**Cell surface glycoproteins of DMSO-treated human RPMI-8226 myeloma cells [1-309 of 3401]**

RPMI-8226 myeloma cells received the DMSO vehicle for 48 hours as controls for drug treatments. Their surface glycoproteins were labelled on live cells by periodate oxidation and biotin hydrazide, then enriched on neutravidin beads.

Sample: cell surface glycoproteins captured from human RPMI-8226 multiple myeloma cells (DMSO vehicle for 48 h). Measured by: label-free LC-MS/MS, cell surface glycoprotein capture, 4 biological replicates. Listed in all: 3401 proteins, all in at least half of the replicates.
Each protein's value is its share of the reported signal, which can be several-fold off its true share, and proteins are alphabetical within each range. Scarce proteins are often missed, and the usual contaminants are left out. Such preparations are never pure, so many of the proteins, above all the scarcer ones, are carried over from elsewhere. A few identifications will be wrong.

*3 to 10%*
symbol,name,known_location
SLC3A2,Amino acid transporter heavy chain SLC3A2,apical cell membrane and cell membrane

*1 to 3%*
gene_name,protein,known_location
ATP1A1,Sodium/potassium-transporting ATPase subunit alpha-1,cell membrane and basolateral cell membrane
ATP1B3,Sodium/potassium-transporting ATPase subunit beta-3,apical cell membrane and basolateral cell membrane
ATP5F1A,"ATP synthase F(1) complex subunit alpha, mitochondrial",mitochondrion and cell membrane
BSG,Basigin,melanosome and cell membrane
CYBB,NADPH oxidase 2,cell membrane
EEF1A1/EEF1A1P5,Elongation factor 1-alpha 1,cytoplasm and nucleus
HLA-A,"HLA class I histocompatibility antigen, A alpha chain",cell membrane and endoplasmic reticulum
HSPA5,Endoplasmic reticulum chaperone BiP,endoplasmic reticulum and melanosome
ICAM1,Intercellular adhesion molecule 1,membrane
SLC25A6,ADP/ATP translocase 3,mitochondrion and membrane
TUBA1B,Tubulin alpha-1B chain,cytoplasm and cytoskeleton
TUBB4B,Tubulin beta-4B chain,cytoplasm and cytoskeleton

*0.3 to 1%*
gene_name,name,known_location
ACTB,"Actin, cytoplasmic 1",cytoplasm and cytoskeleton
ATP5F1B,"ATP synthase F(1) complex subunit beta, mitochondrial",mitochondrion
B2M,Beta-2-microglobulin,secreted and cell surface
BST2,Bone marrow stromal antigen 2,Golgi and cell membrane
CANX,Calnexin,endoplasmic reticulum and mitochondrion
CD38,ADP-ribosyl cyclase/cyclic ADP-ribose hydrolase 1,cell surface and membrane
CD47,Leukocyte surface antigen CD47,cell membrane
CNTN1,Contactin-1,cell membrane
CYBA,Cytochrome b-245 light chain,cell membrane
EPRS1,Bifunctional glutamate/proline--tRNA ligase,cytoplasm and cytosol
GANAB,Neutral alpha-glucosidase AB,endoplasmic reticulum and Golgi
GGT1,Glutathione hydrolase 1 proenzyme,cell membrane
H4C1,Histone H4,nucleus and chromosome
HLA-B,"HLA class I histocompatibility antigen, B alpha chain",cell membrane and endoplasmic reticulum
HLA-C,"HLA class I histocompatibility antigen, C alpha chain",cell membrane and endoplasmic reticulum
HNRNPU,Heterogeneous nuclear ribonucleoprotein U,nucleus and chromosome
HSP90AB1,Heat shock protein HSP 90-beta,cytoplasm and melanosome
HSP90B1,Endoplasmin,endoplasmic reticulum and sarcoplasmic reticulum lumen
HSPA8,Heat shock cognate 71 kDa protein,cytoplasm and melanosome
HSPD1,"60 kDa heat shock protein, mitochondrial",mitochondrion
HYOU1,Hypoxia up-regulated protein 1,endoplasmic reticulum
ICAM3,Intercellular adhesion molecule 3,membrane
IMMT,MICOS complex subunit MIC60,mitochondrion
P2RX7,P2X purinoceptor 7,cell membrane
PARP1,Poly [ADP-ribose] polymerase 1,chromosome and nucleus
PDIA3,Protein disulfide-isomerase A3,endoplasmic reticulum and melanosome
PHB1,Prohibitin 1,mitochondrion and nucleus
PKM,Pyruvate kinase PKM,cytoplasm and nucleus
PRKDC,DNA-dependent protein kinase catalytic subunit,nucleus and nucleolus
RPL13,Large ribosomal subunit protein eL13,cytoplasm
RPL28,Large ribosomal subunit protein eL28,cytoplasm
RPL4,Large ribosomal subunit protein uL4,cytoplasm
RPN1,Dolichyl-diphosphooligosaccharide--protein glycosyltransferase subunit 1,endoplasmic reticulum and melanosome
RPS11,Small ribosomal subunit protein uS17,cytoplasm and nucleus
RPS16,Small ribosomal subunit protein uS9,cytoplasm and nucleus
RPS2,Small ribosomal subunit protein uS5,cytoplasm and nucleus
RPS3,Small ribosomal subunit protein uS3,cytoplasm and nucleus
RPS3A,Small ribosomal subunit protein eS1,cytoplasm and nucleus
RPS9,Small ribosomal subunit protein uS4,cytoplasm and nucleus
SLC1A5,Neutral amino acid transporter B(0),cell membrane and melanosome
SLC25A3,Solute carrier family 25 member 3,mitochondrion
SLC25A5,ADP/ATP translocase 2,mitochondrion and membrane
SLC29A1,Equilibrative nucleoside transporter 1,basolateral cell membrane and apical cell membrane
SLC7A5,Large neutral amino acids transporter small subunit 1,apical cell membrane and cell membrane
STOM,Stomatin,cell membrane and cytoplasm
TFRC,Transferrin receptor protein 1,cell membrane and melanosome
TUFM,"Elongation factor Tu, mitochondrial",mitochondrion
TXNDC5,Thioredoxin domain-containing protein 5,endoplasmic reticulum
UQCRC2,"Cytochrome b-c1 complex subunit 2, mitochondrial",mitochondrion
VIM,Vimentin,cytoplasm and cytoskeleton

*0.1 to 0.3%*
gene,protein_name,known_location
ABCC1,Multidrug resistance-associated protein 1,cell membrane and basolateral cell membrane
ABCC4,ATP-binding cassette sub-family C member 4,basolateral cell membrane and apical cell membrane
ACAT1,"Acetyl-CoA acetyltransferase, mitochondrial",mitochondrion
ACLY,ATP-citrate synthase,cytoplasm and cytosol
ADGRE5,Adhesion G protein-coupled receptor E5,cell membrane and secreted
AHNAK,Neuroblast differentiation-associated protein AHNAK,nucleus
ARHGEF2,Rho guanine nucleotide exchange factor 2,cytoplasm and cytoskeleton
ASS1,Argininosuccinate synthase,cytoplasm and cytosol
ATAD3A,ATPase family AAA domain-containing protein 3A,mitochondrion
ATP2A2,Sarcoplasmic/endoplasmic reticulum calcium ATPase 2,endoplasmic reticulum and sarcoplasmic reticulum membrane
ATP5F1C,"ATP synthase F(1) complex subunit gamma, mitochondrial",mitochondrion
CAD,Multifunctional protein CAD,cytoplasm and nucleus
CADM1,Cell adhesion molecule 1,cell membrane and synapse
CALR,Calreticulin,endoplasmic reticulum and cytoplasm
CD28,T-cell-specific surface glycoprotein CD28,cell membrane and cell surface
CD99,CD99 antigen,membrane
CLTC,Clathrin heavy chain 1,cytoplasmic vesicle membrane and membrane
COPA,Coatomer subunit alpha,cytoplasm and Golgi
COPB1,Coatomer subunit beta,cytoplasm and Golgi
COX4I1,"Cytochrome c oxidase subunit 4 isoform 1, mitochondrial",mitochondrion
COX5A,"Cytochrome c oxidase subunit 5A, mitochondrial",mitochondrion
DARS1,"Aspartate--tRNA ligase, cytoplasmic",cytoplasm and cytosol
DHCR7,7-dehydrocholesterol reductase,endoplasmic reticulum
DKC1,H/ACA ribonucleoprotein complex subunit DKC1,nucleus and nucleolus
DSG2,Desmoglein-2,cell membrane and cell junction
DYNC1H1,Cytoplasmic dynein 1 heavy chain 1,cytoplasm and cytoskeleton
EEF1G,Elongation factor 1-gamma,
EHMT1,Histone-lysine N-methyltransferase EHMT1,nucleus and chromosome
ENO1,Alpha-enolase,cytoplasm and cell membrane
F11R,Junctional adhesion molecule A,cell junction and tight junction
FASN,Fatty acid synthase,cytoplasm and melanosome
FBL,rRNA 2'-O-methyltransferase fibrillarin,nucleus and nucleolus
GAPDH,Glyceraldehyde-3-phosphate dehydrogenase,cytoplasm and cytosol
GCN1,Stalled ribosome sensor GCN1,cytoplasm
GLUD1/GLUD2,"Glutamate dehydrogenase 1, mitochondrial",mitochondrion and endoplasmic reticulum
H2BC17,Histone H2B type 1-O,nucleus and chromosome
H3C15,Histone H3.2,nucleus and chromosome
HNRNPH1,Heterogeneous nuclear ribonucleoprotein H,nucleus and nucleoplasm
HSPA9,"Stress-70 protein, mitochondrial",mitochondrion and nucleus
HSPB1,Heat shock protein beta-1,cytoplasm and nucleus
IARS1,"Isoleucine--tRNA ligase, cytoplasmic",cytoplasm and cytosol
IGSF8,Immunoglobulin superfamily member 8,cell membrane
ITGA4,Integrin alpha-4,membrane
ITGB7,Integrin beta-7,cell membrane
LBR,Delta(14)-sterol reductase LBR,nucleus and endoplasmic reticulum
LMAN1,Protein ERGIC-53,endoplasmic reticulum and Golgi
LMAN2,Vesicular integral-membrane protein VIP36,endoplasmic reticulum and Golgi
LRPPRC,"Leucine-rich PPR motif-containing protein, mitochondrial",mitochondrion and nucleus
MARS1,"Methionine--tRNA ligase, cytoplasmic",cytoplasm and cytosol
MCM6,DNA replication licensing factor MCM6,nucleus and chromosome
MCM7,DNA replication licensing factor MCM7,nucleus and chromosome
MPZL1,Myelin protein zero-like protein 1,membrane
MT-CO2,Cytochrome c oxidase subunit 2,mitochondrion
MYH9,Myosin-9,cytoplasm and cytoskeleton
NAMPT,Nicotinamide phosphoribosyltransferase,nucleus and cytoplasm
NOP56,Nucleolar protein 56,nucleus and nucleolus
NOP58,Nucleolar protein 58,nucleus and nucleolus
NPM1,Nucleophosmin,nucleus and nucleolus
NUP210,Nuclear pore membrane glycoprotein 210,nucleus and nuclear pore complex
P4HB,Protein disulfide-isomerase,endoplasmic reticulum and melanosome
PCCB,"Propionyl-CoA carboxylase beta chain, mitochondrial",mitochondrion
PCMT1,Protein-L-isoaspartate(D-aspartate) O-methyltransferase,cytoplasm and cytosol
PHB2,Prohibitin-2,mitochondrion and cytoplasm
PLEC,Plectin,cytoplasm and cytoskeleton
PRKCSH,Glucosidase 2 subunit beta,endoplasmic reticulum
PRPF8,Pre-mRNA-processing-splicing factor 8,nucleus
RAN,GTP-binding nuclear protein Ran,nucleus and cytoplasm
RPL10,Large ribosomal subunit protein uL16,cytoplasm
RPL11,Large ribosomal subunit protein uL5,nucleus and nucleolus
RPL13A,Large ribosomal subunit protein uL13,cytoplasm
RPL17,Large ribosomal subunit protein uL22,cytoplasm
RPL18,Large ribosomal subunit protein eL18,cytoplasm and cytosol
RPL18A,Large ribosomal subunit protein eL20,cytoplasm
RPL19,Large ribosomal subunit protein eL19,cytoplasm
RPL21,Large ribosomal subunit protein eL21,cytoplasm and cytosol
RPL23,Large ribosomal subunit protein uL14,cytoplasm
RPL26,Large ribosomal subunit protein uL24,cytoplasm
RPL3,Large ribosomal subunit protein uL3,nucleus and nucleolus
RPL7,Large ribosomal subunit protein uL30,cytoplasm
RPL7A,Large ribosomal subunit protein eL8,cytoplasm
RPN2,Dolichyl-diphosphooligosaccharide--protein glycosyltransferase subunit 2,endoplasmic reticulum
RPS14,Small ribosomal subunit protein uS11,cytoplasm and nucleus
RPS15A,Small ribosomal subunit protein uS8,cytoplasm and nucleus
RPS18,Small ribosomal subunit protein uS13,cytoplasm
RPS20,Small ribosomal subunit protein uS10,cytoplasm
RPS23,Small ribosomal subunit protein uS12,cytoplasm and cytosol
RPS27,Small ribosomal subunit protein eS27,cytoplasm and nucleus
RPS27A/UBA52/UBB/…,Ubiquitin-ribosomal protein eS31 fusion protein,cytoplasm and nucleus
RPS4X,"Small ribosomal subunit protein eS4, X isoform",cytoplasm and nucleus
RPS6,Small ribosomal subunit protein eS6,cytoplasm and nucleus
SCARB1,Scavenger receptor class B member 1,cell membrane and membrane
SDC1,Syndecan-1,membrane and secreted
SEC61A1,Protein transport protein Sec61 subunit alpha isoform 1,endoplasmic reticulum
SELPLG,P-selectin glycoprotein ligand 1,membrane
SF3B1,Splicing factor 3B subunit 1,nucleus
SFXN1,Sideroflexin-1,mitochondrion
SLC1A4,Neutral amino acid transporter A,membrane and melanosome
SLC38A5,Sodium-coupled neutral amino acid transporter 5,cell membrane
SLC43A3,Equilibrative nucleobase transporter 1,basolateral cell membrane
SMPDL3B,Acid sphingomyelinase-like phosphodiesterase 3b,secreted and cell membrane
SRCAP,Helicase SRCAP,nucleus
ST14,Suppressor of tumorigenicity 14 protein,membrane
STT3A,Dolichyl-diphosphooligosaccharide--protein glycosyltransferase subunit STT3A,endoplasmic reticulum
TECR,Very-long-chain enoyl-CoA reductase,endoplasmic reticulum
TMC8,Transmembrane channel-like protein 8,endoplasmic reticulum and Golgi
TRAP1,"Heat shock protein 75 kDa, mitochondrial",mitochondrion
TUBB,Tubulin beta chain,cytoplasm and cytoskeleton
VARS1,Valine--tRNA ligase,
VDAC2,Non-selective voltage-gated ion channel VDAC2,mitochondrion and membrane

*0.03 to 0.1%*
gene,protein,known_location
ACO2,"Aconitate hydratase, mitochondrial",mitochondrion
ACTL8,Actin-like protein 8,cytoplasm and cytoskeleton
ADAR,Double-stranded RNA-specific adenosine deaminase,cytoplasm and nucleus
ADCY7,Adenylate cyclase type 7,membrane
ANXA2/ANXA2P2,Annexin A2,secreted and extracellular space
ATP11C,Phospholipid-transporting ATPase IG,cell membrane and endoplasmic reticulum
ATP5MG,"ATP synthase F(0) complex subunit g, mitochondrial",mitochondrion
BTN3A1,Butyrophilin subfamily 3 member A1,cell membrane
CALU,Calumenin,endoplasmic reticulum and Golgi
CAND1,Cullin-associated NEDD8-dissociated protein 1,cytoplasm and nucleus
CCDC47,PAT complex subunit CCDC47,endoplasmic reticulum and rough endoplasmic reticulum membrane
CCT3,T-complex protein 1 subunit gamma,cytoplasm
CD109,CD109 antigen,cell membrane
CD300A,CMRF35-like molecule 8,cell membrane
CD44,CD44 antigen,cell membrane and cell projection
CD74,HLA class II histocompatibility antigen gamma chain,cell membrane and endoplasmic reticulum
COPG1,Coatomer subunit gamma-1,cytoplasm and Golgi
CPNE3,Copine-3,nucleus and cytoplasm
CPT1A,"Carnitine O-palmitoyltransferase 1, liver isoform",mitochondrion
CSE1L,Exportin-2,cytoplasm and nucleus
CYC1,"Cytochrome c1, heme protein, mitochondrial",mitochondrion
DAG1,Dystroglycan 1,secreted and extracellular space
DDOST,Dolichyl-diphosphooligosaccharide--protein glycosyltransferase 48 kDa subunit,endoplasmic reticulum
DDX5,Probable ATP-dependent RNA helicase DDX5,nucleus and nucleolus
DNAJB11,DnaJ homolog subfamily B member 11,endoplasmic reticulum
ECH1,"Delta(3,5)-Delta(2,4)-dienoyl-CoA isomerase, mitochondrial",mitochondrion and peroxisome
EEF2,Elongation factor 2,cytoplasm and nucleus
ERAP1,Endoplasmic reticulum aminopeptidase 1,endoplasmic reticulum
EVI2B,Protein EVI2B,membrane
FAM234A,Protein FAM234A,membrane
FARSA,Phenylalanine--tRNA ligase alpha subunit,cytoplasm
FAS,Tumor necrosis factor receptor superfamily member 6,cell membrane and membrane raft
GOLIM4,Golgi integral membrane protein 4,Golgi and endosome membrane
H2AC20/H2AC18,Histone H2A type 2-C,nucleus and chromosome
HADHA,"Trifunctional enzyme subunit alpha, mitochondrial",mitochondrion
HLA-DRA,"HLA class II histocompatibility antigen, DR alpha chain",cell membrane and endoplasmic reticulum
HLA-DRB1,"HLA class II histocompatibility antigen, DRB1 beta chain",cell membrane and endoplasmic reticulum
HNRNPA1/HNRNPA1L2,Heterogeneous nuclear ribonucleoprotein A1,nucleus and cytoplasm
HNRNPA2B1,Heterogeneous nuclear ribonucleoproteins A2/B1,nucleus and nucleoplasm
HNRNPM,Heterogeneous nuclear ribonucleoprotein M,nucleus and nucleolus
HP1BP3,Heterochromatin protein 1-binding protein 3,nucleus and chromosome
HSP90AA1,Heat shock protein HSP 90-alpha,nucleus and cytoplasm
HSPA1B/HSPA1A,Heat shock 70 kDa protein 1B,cytoplasm and cytoskeleton
HSPE1,"10 kDa heat shock protein, mitochondrial",mitochondrion
IARS2,"Isoleucine--tRNA ligase, mitochondrial",mitochondrion
ICAM2,Intercellular adhesion molecule 2,membrane and cell projection
IFI16,Gamma-interferon-inducible protein 16,nucleus and cytoplasm
ITGB1,Integrin beta-1,cell membrane and cell projection
JUP,Junction plakoglobin,cell junction and adherens junction
LDHA,L-lactate dehydrogenase A chain,cytoplasm
LGALS1,Galectin-1,secreted and extracellular space
LMNA,Prelamin-A/C,nucleus and nucleoplasm
LNPEP,Leucyl-cystinyl aminopeptidase,cell membrane and secreted
LRRC8D,Volume-regulated anion channel subunit LRRC8D,cell membrane and endoplasmic reticulum
MATR3,Matrin-3,nucleus
MCM4,DNA replication licensing factor MCM4,nucleus and chromosome
MDH2,"Malate dehydrogenase, mitochondrial",mitochondrion
MFGE8,Lactadherin,membrane and secreted
MUC1,Mucin-1,apical cell membrane and secreted
MYBBP1A,Myb-binding protein 1A,cytoplasm and nucleus
NAT10,RNA cytidine acetyltransferase,nucleus and nucleolus
NCLN,BOS complex subunit NCLN,endoplasmic reticulum
NDUFS1,"NADH-ubiquinone oxidoreductase 75 kDa subunit, mitochondrial",mitochondrion
NDUFS2,"NADH dehydrogenase [ubiquinone] iron-sulfur protein 2, mitochondrial",mitochondrion
NECTIN1,Nectin-1,cell membrane and cell junction
NEO1,Neogenin,cell membrane
NNT,"NAD(P) transhydrogenase, mitochondrial",mitochondrion
NOMO3/NOMO2,BOS complex subunit NOMO3,endoplasmic reticulum
NPTN,Neuroplastin,cell membrane and postsynaptic density
NUCB1,Nucleobindin-1,Golgi and cytoplasm
NUMA1,Nuclear mitotic apparatus protein 1,nucleus and nucleoplasm
NUP205,Nuclear pore complex protein Nup205,nucleus and nuclear pore complex
NUP93,Nuclear pore complex protein Nup93,nucleus and nuclear pore complex
OPA1,"Dynamin-like GTPase OPA1, mitochondrial",mitochondrion
PDIA4,Protein disulfide-isomerase A4,endoplasmic reticulum and melanosome
PDIA6,Protein disulfide-isomerase A6,endoplasmic reticulum and cell membrane
PFKL,"ATP-dependent 6-phosphofructokinase, liver type",cytoplasm
PFKP,"ATP-dependent 6-phosphofructokinase, platelet type",cytoplasm
PHGDH,D-3-phosphoglycerate dehydrogenase,
PIEZO1,Piezo-type mechanosensitive ion channel component 1,endoplasmic reticulum and cell membrane
PLXNA1,Plexin-A1,cell membrane
PLXNB2,Plexin-B2,cell membrane
PPIA,Peptidyl-prolyl cis-trans isomerase A,cytoplasm and secreted
PPIB,Peptidyl-prolyl cis-trans isomerase B,virion and endoplasmic reticulum
PRPF6,Pre-mRNA-processing factor 6,nucleus and nucleoplasm
PSMD3,26S proteasome non-ATPase regulatory subunit 3,
PTPRA,Receptor-type tyrosine-protein phosphatase alpha,cell membrane and cell junction
PTPRC,Receptor-type tyrosine-protein phosphatase C,cell membrane and membrane raft
QARS1,Glutamine--tRNA ligase,cytoplasm and cytosol
RAC2,Ras-related C3 botulinum toxin substrate 2,cytoplasm
RACK1,Small ribosomal subunit protein RACK1,cell membrane and cytoplasm
RARS1,"Arginine--tRNA ligase, cytoplasmic",cytoplasm and cytosol
RPL15,Large ribosomal subunit protein eL15,cytoplasm
RPL24,Large ribosomal subunit protein eL24,cytoplasm
RPL27A,Large ribosomal subunit protein uL15,cytoplasm
RPL32,Large ribosomal subunit protein eL32,cytoplasm
RPL38,Large ribosomal subunit protein eL38,cytoplasm
RPL5,Large ribosomal subunit protein uL18,cytoplasm and nucleus
RPL9,Large ribosomal subunit protein uL6,cytoplasm
RPLP0/RPLP0P6,Large ribosomal subunit protein uL10,nucleus and cytoplasm
RPLP2,Large ribosomal subunit protein P2,
RPS13,Small ribosomal subunit protein uS15,cytoplasm and nucleus
RPS8,Small ribosomal subunit protein eS8,cytoplasm and membrane
RRBP1,Ribosome-binding protein 1,endoplasmic reticulum
RRP12,RRP12-like protein,nucleus and nucleolus
SCAMP3,Secretory carrier-associated membrane protein 3,membrane
SEMA4A,Semaphorin-4A,cell membrane
SHMT2,"Serine hydroxymethyltransferase, mitochondrial",mitochondrion and cytoplasm
SLC12A2,Solute carrier family 12 member 2,basolateral cell membrane
SLC16A1,Monocarboxylate transporter 1,cell membrane and basolateral cell membrane
SLC25A10,Mitochondrial dicarboxylate carrier,mitochondrion
SLC25A13,"Electrogenic aspartate/glutamate antiporter SLC25A13, mitochondrial",mitochondrion
SLC25A20,Mitochondrial carnitine/acylcarnitine carrier protein,mitochondrion
SLC2A1,"Solute carrier family 2, facilitated glucose transporter member 1",cell membrane and melanosome
SLC2A5,"Solute carrier family 2, facilitated glucose transporter member 5",apical cell membrane and cell membrane
SLC30A1,Proton-coupled zinc antiporter SLC30A1,cell membrane and basolateral cell membrane
SLC38A1,Sodium-coupled neutral amino acid symporter 1,cell membrane
SLC38A2,Sodium-coupled neutral amino acid symporter 2,cell membrane
SLC4A2,Anion exchange protein 2,apical cell membrane and basolateral cell membrane
SLC4A7,Sodium bicarbonate cotransporter 3,basolateral cell membrane and apical cell membrane
SLC6A6,Sodium- and chloride-dependent taurine transporter,cell membrane
SLC7A1,High affinity cationic amino acid transporter 1,cell membrane
SMARCA5,SWI/SNF-related matrix-associated actin-dependent regulator of chromatin subfamily A member 5,nucleus and chromosome
SMC1A,Structural maintenance of chromosomes protein 1A,nucleus and chromosome
SMC3,Structural maintenance of chromosomes protein 3,nucleus and chromosome
SND1,Staphylococcal nuclease domain-containing protein 1,cytoplasm and nucleus
SNRNP200,U5 small nuclear ribonucleoprotein 200 kDa helicase,nucleus
SSR4,Translocon-associated protein subunit delta,endoplasmic reticulum
STT3B,Dolichyl-diphosphooligosaccharide--protein glycosyltransferase subunit STT3B,endoplasmic reticulum
TCP1,T-complex protein 1 subunit alpha,cytoplasm and cytosol
TMC6,Transmembrane channel-like protein 6,endoplasmic reticulum and Golgi
TMED10,Transmembrane emp24 domain-containing protein 10,endoplasmic reticulum and Golgi
TMEM30A,Cell cycle control protein 50A,membrane and cell membrane
UBR4,E3 ubiquitin-protein ligase UBR4,cytoplasm and cytoskeleton
UQCRC1,"Cytochrome b-c1 complex subunit 1, mitochondrial",mitochondrion
VDAC1,Non-selective voltage-gated ion channel VDAC1,mitochondrion and cell membrane
XPO1,Exportin-1,cytoplasm and nucleus

Both subunits of the NADPH oxidase cytochrome, CYBB and CYBA, rank unusually high for a myeloma line. Other prominent surface proteins include CD38, ICAM1, ICAM3, GGT1 and contactin-1. Intracellular ribosomal, ER and mitochondrial proteins also appear high, which reflects carry-over during capture.